Title: SPBC2A9.09, Phosducin-like protein C2A9.09 in Schizosaccharomyces pombe

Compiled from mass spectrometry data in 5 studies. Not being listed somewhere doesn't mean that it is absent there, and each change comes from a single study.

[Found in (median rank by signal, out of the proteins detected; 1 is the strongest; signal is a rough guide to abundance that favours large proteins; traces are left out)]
cultured cells | #1000 of 2300 (3 studies, 750 to 2200)

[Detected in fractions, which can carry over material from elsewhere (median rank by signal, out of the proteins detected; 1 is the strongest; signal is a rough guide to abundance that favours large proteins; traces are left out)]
cultured cells, culture medium | #670 of 2800 (1 study)

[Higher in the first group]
Schizosaccharomyces pombe whole-cell lysates; phosphate-free medium for 8 h vs before starvation: 1.4×
Schizosaccharomyces pombe whole-cell lysates; phosphate-free medium for 12 h vs before starvation: 1.5×
Schizosaccharomyces pombe whole-cell lysates; phosphate-free medium for 24 h vs before starvation: 1.6×